Title: Eya4 Eyes absent homolog in Rattus norvegicus

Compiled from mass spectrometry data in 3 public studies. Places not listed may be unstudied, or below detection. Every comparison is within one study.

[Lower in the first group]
* lung tissue of rats | 6 h after oleic acid vs before treatment | 1.5× (n=3)
* lung tissue of rats | 24 h after oleic acid vs before treatment | 1.6× (n=3)
* neonatal rat ventricular myocytes in culture | Tbx18 transduction vs GFP transduction | 1.4× (n=5)

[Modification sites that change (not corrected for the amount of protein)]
* S89 phosphorylation (F1LX86): differentiated rat L6 myotubes | hyperosmotic stress vs untreated | 3.6× higher (n=3)